Title: Proteins of laser-microdissected fibroblastic foci in human idiopathic pulmonary fibrosis lung [1-325 of 1301]

Fibroblastic foci are small lesions typical of idiopathic pulmonary fibrosis, where myofibroblasts gather at the edge of scarred tissue and lay down new extracellular matrix. The foci were cut from fixed, stained sections of IPF lungs removed at transplantation by laser capture microdissection and analysed by label-free mass spectrometry.

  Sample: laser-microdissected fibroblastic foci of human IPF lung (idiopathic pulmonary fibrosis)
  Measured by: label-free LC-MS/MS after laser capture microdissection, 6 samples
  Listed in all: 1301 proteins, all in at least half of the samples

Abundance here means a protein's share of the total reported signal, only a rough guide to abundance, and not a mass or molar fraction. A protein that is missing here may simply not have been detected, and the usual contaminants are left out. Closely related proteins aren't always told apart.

  COL1A1: 8.1%
  COL1A2: 7.5%
  ACTG1/ACTB: 5.3%
  COL3A1: 3.7%
  HBB: 3.2%
  H4C1: 2.9%
  ALB: 2.7%
  VIM: 2.1%
  HBA1: 1.8%
  POSTN: 1.2%
  FN1: 1.2%
  COL6A1: 1.2%
  COL6A3: 1.1%
  H3-7: 1.1%
  ANXA2/ANXA2P2: 1.1%
  EEF1A1/EEF1A1P5/EEF1A2: 1.1%
  ANXA5: 0.71%
  PKM: 0.66%
  LMNA: 0.62%
  COL6A2: 0.62%
  S100A6: 0.58%
  UBA52/RPS27A/UBB/…: 0.57%
  CFL1: 0.53%
  GAPDH: 0.51%
  S100A9: 0.49%
  TNC: 0.48%
  H3C15/H3-3A/H3C1/…: 0.44%
  IGHA1: 0.43%
  IGHG1: 0.43%
  IGKC: 0.42%
  HSPB1: 0.41%
  LUM: 0.39%
  FBN1: 0.38%
  TPM4: 0.37%
  FLNA: 0.37%
  TUBB: 0.35%
  PSME2: 0.33%
  TAGLN: 0.3%
  TPSAB1/TPSB2/TPSD1: 0.28%, found in 5 of 6
  TGM2: 0.27%
  FBLN1: 0.26%
  SERPINH1: 0.25%
  CTSD: 0.24%
  CALM3/CALM2/CALM1: 0.24%
  MYH9: 0.24%
  HNRNPA2B1: 0.24%
  DPT: 0.23%
  S100A8: 0.23%
  RPL8: 0.23%
  LGALS1: 0.22%
  TAGLN2: 0.22%
  ALDOA: 0.22%
  ENO1: 0.22%
  ANXA6: 0.22%
  RPS6: 0.21%
  HSPA8: 0.21%
  TGFBI: 0.21%
  COL14A1: 0.2%
  PRDX1: 0.2%
  HSPA5: 0.2%
  GSN: 0.2%
  FGG: 0.2%
  ANXA1: 0.19%
  FTL: 0.19%
  ATP5F1A: 0.19%
  TF: 0.19%
  ITIH1: 0.18%
  PDIA3: 0.18%
  COL5A1: 0.18%
  MYL6: 0.18%
  TPM2: 0.18%
  PPIB: 0.17%
  TPI1: 0.17%
  VCAN: 0.16%
  PPIA: 0.16%
  PLEC: 0.16%
  PFN1: 0.16%
  S100A4: 0.16%
  MSN: 0.16%
  HSP90B1: 0.16%
  HSPG2: 0.16%
  H2BC4/H2BC14/H2BC15/…: 0.15%
  HSP90AA1: 0.15%
  H2AC14/H2AC12/H2AJ/…: 0.15%
  LGALS3: 0.15%
  ACTN1: 0.15%
  TPM3: 0.15%
  EMILIN1: 0.15%
  C3: 0.15%
  LYZ: 0.14%
  SERPINA1: 0.14%
  LDHA: 0.14%
  YWHAZ: 0.14%
  KRT18: 0.14%
  CALD1: 0.14%
  SFN: 0.14%, found in 4 of 6
  COL12A1: 0.13%
  FGA: 0.13%
  GSTP1: 0.13%
  CAPG: 0.13%
  KANK2: 0.12%, found in 5 of 6
  CKAP4: 0.12%
  HSP90AB1: 0.12%
  FLNC: 0.12%
  FABP5: 0.12%
  ARF4: 0.12%
  EEF2: 0.12%
  KRT8: 0.12%
  HNRNPK: 0.12%
  DPYSL2: 0.12%
  VCL: 0.12%
  ATP5F1B: 0.12%
  RPSA: 0.11%
  PGK1: 0.11%
  HBD: 0.11%
  BGN: 0.11%
  ARPC4: 0.11%
  RPS13: 0.11%
  CNN1: 0.11%
  CLTC: 0.11%
  IGHG2: 0.11%
  RPS9: 0.11%
  LCP1: 0.11%
  SEPTIN11: 0.11%
  SERPINA3: 0.11%
  CSRP1: 0.11%
  DPYSL3: 0.11%
  P4HB: 0.1%
  RPL15: 0.1%
  H1-0: 0.1%
  FTH1: 0.1%
  MFAP4: 0.1%, found in 5 of 6
  MYL12A/MYL12B: 0.1%
  MYLK: 0.099%
  RPS26/RPS26P11: 0.098%
  RPL7: 0.098%
  S100A11: 0.097%
  TXN: 0.097%
  PRDX2: 0.096%
  RPS16: 0.096%
  RPS18: 0.095%
  RPS3: 0.095%
  CTSG: 0.095%
  AHNAK: 0.093%
  RPL13: 0.093%
  RPL22: 0.092%
  RPS15A: 0.091%
  ELANE: 0.091%
  RPL31: 0.09%
  RPL18: 0.09%
  TMSB4X: 0.09%
  AOC3: 0.089%
  TPM1: 0.089%
  OGN: 0.089%
  RPS4X: 0.089%
  TLN1: 0.088%
  HNRNPC: 0.087%
  LTF: 0.087%
  CAVIN1: 0.086%
  HNRNPA3: 0.086%
  YWHAB: 0.086%
  RPL4: 0.085%
  FBLN5: 0.085%
  RPL13A: 0.085%
  SRSF2: 0.084%
  EEF1G: 0.083%
  APCS: 0.081%
  ANXA4: 0.08%
  RPS25: 0.08%
  RPS19: 0.08%
  HNRNPA0: 0.08%
  YWHAE: 0.079%
  PRDX4: 0.079%
  EEF1D: 0.078%
  RPL27A: 0.078%
  HNRNPM: 0.078%
  LDHB: 0.077%
  SNRPD3: 0.077%
  RACK1: 0.077%
  RPL10: 0.077%
  HNRNPA1/HNRNPA1L2: 0.076%
  SPTBN1: 0.076%
  PRDX6: 0.076%
  HNRNPU: 0.075%
  FGB: 0.074%
  H1-5: 0.074%
  SFTPA1/SFTPA2: 0.074%
  CAPZB: 0.073%
  GANAB: 0.073%
  DES: 0.072%
  HNRNPD: 0.072%
  SRSF3: 0.071%, found in 5 of 6
  ASAH1: 0.071%
  CYB5R3: 0.071%
  PTK7: 0.07%
  PEBP1: 0.07%
  RPS28: 0.07%
  ANXA7: 0.069%
  ARPC5: 0.068%
  APOA1: 0.068%
  ACTN4: 0.068%
  PARK7: 0.067%
  RPL14: 0.067%
  GDI2: 0.067%
  RPL35A: 0.067%
  PRELP: 0.066%
  RPS2: 0.066%
  SFPQ: 0.066%
  MT-CO2: 0.066%
  TPP1: 0.066%
  MYH11: 0.065%
  STOM: 0.065%
  RNH1: 0.065%
  CANX: 0.064%
  RRBP1: 0.064%
  RPL3: 0.063%
  SET/SETSIP: 0.063%
  PDIA6: 0.063%
  RPL6: 0.063%
  RPLP0/RPLP0P6: 0.062%
  RPL23A: 0.062%
  TKT: 0.062%
  ARPC2: 0.062%
  UBA1: 0.061%
  TXNDC5: 0.061%
  DSP: 0.061%
  RPN1: 0.061%
  RPS14: 0.06%
  DCN: 0.06%
  RPS5: 0.06%
  RPS11: 0.06%
  VTN: 0.06%
  H2AZ2/H2AZ1: 0.059%, found in 5 of 6
  YWHAH: 0.059%
  VAT1: 0.059%
  NNMT: 0.059%, found in 5 of 6
  HP: 0.058%
  EZR: 0.058%
  RAP1B/RAP1A/RAP1BL: 0.058%
  IQGAP1: 0.058%
  CNN3: 0.058%
  ESYT1: 0.057%
  EIF4A1: 0.057%
  PRDX3: 0.057%
  CORO1A: 0.057%
  CAPN1: 0.057%
  COL18A1: 0.056%
  ARPC3: 0.056%, found in 4 of 6
  RPL10A: 0.056%
  CLIC1: 0.056%
  CAT: 0.056%
  VCP: 0.056%
  A2M: 0.056%
  ARHGDIA: 0.056%
  CAP1: 0.055%
  FBLN2: 0.055%
  EIF4G1: 0.055%
  MYL9: 0.055%, found in 5 of 6
  RPL19: 0.055%
  PCBP1: 0.055%
  B2M: 0.055%
  MDH2: 0.054%
  CLIC4: 0.054%, found in 5 of 6
  JCHAIN: 0.054%
  FSCN1: 0.053%
  PLS3: 0.053%
  PSMA3: 0.052%
  DDOST: 0.052%
  JUP: 0.052%
  SSR4: 0.052%
  H2AC6/H2AC25/H2AC4: 0.052%, found in 5 of 6
  HSPA1B/HSPA1A: 0.052%
  MYH10: 0.051%
  RPL7A: 0.051%
  RPS20: 0.051%
  AHCY: 0.051%
  PGAM1: 0.051%
  SND1: 0.051%
  ZYX: 0.051%
  SEPTIN7: 0.051%
  SH3BGRL3: 0.05%
  SNRPD2: 0.05%
  PALLD: 0.05%, found in 5 of 6
  SLC25A3: 0.05%
  MYADM: 0.05%, found in 5 of 6
  CTSZ: 0.05%
  LRP1: 0.05%
  MPO: 0.049%
  MYO1C: 0.049%
  GPI: 0.049%
  CALU: 0.049%
  ITIH2: 0.048%, found in 5 of 6
  WDR1: 0.048%
  RPLP2: 0.048%
  ACTR2: 0.048%
  SRSF1: 0.048%
  ADH1B: 0.048%
  CORO1C: 0.048%
  EHD2: 0.047%
  SPTAN1: 0.047%
  VDAC2: 0.047%
  HPX: 0.046%
  RAB11B/RAB11A: 0.046%
  ACTR3: 0.046%
  PRDX5: 0.045%
  LAMP1: 0.045%
  LASP1: 0.045%, found in 5 of 6
  YWHAQ: 0.045%, found in 5 of 6
  CAVIN3: 0.045%
  CTSB: 0.045%, found in 4 of 6
  CES1: 0.045%
  CD44: 0.044%, found in 4 of 6
  S100A10: 0.044%
  ALDH9A1: 0.044%
  TUBB2A/TUBB2B: 0.044%, found in 5 of 6
  RPN2: 0.044%
  CLU: 0.043%, found in 5 of 6
  RPL12: 0.043%
  XRCC6: 0.043%
  RPS3A: 0.043%
  RPL9: 0.043%
  KCTD12: 0.042%
  LMAN1: 0.042%
  RPS24: 0.042%
  RPS10/RPS10P5: 0.042%, found in 5 of 6

Fibrillar collagens I and III head the list, joined by collagen VI, periostin, fibronectin, tenascin-C, lumican and fibrillin-1. The collagen chaperone Serpin H1 and the smooth-muscle actin-binding protein transgelin fit active collagen synthesis by myofibroblasts. Haemoglobin and albumin indicate some blood and plasma in the captured tissue.